## Oryza sativa LOC_Os03g16800 – Clathrin assembly protein, putative, expressed [Q10NB4]

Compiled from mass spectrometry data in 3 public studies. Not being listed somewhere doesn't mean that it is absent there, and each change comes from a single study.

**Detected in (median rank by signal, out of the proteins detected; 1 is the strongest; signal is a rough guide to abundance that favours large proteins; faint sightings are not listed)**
shoot [no. 1600 of 4300 (1 study)]
shoot (Oryza sativa with Rhizoctonia solani) [no. 1600 of 4300 (1 study)]
leaf [no. 1800 of 4500 (2 studies, 1300 to 2300)]
leaf (Oryza sativa with Magnaporthe oryzae) [no. 1600 of 2300 (1 study)]

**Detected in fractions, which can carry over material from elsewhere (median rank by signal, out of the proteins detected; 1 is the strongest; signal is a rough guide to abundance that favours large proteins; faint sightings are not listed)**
shoot, extracellular vesicles (Oryza sativa with Rhizoctonia solani) [no. 700 of 3300 (1 study)]
shoot, extracellular vesicles [no. 800 of 3900 (1 study)]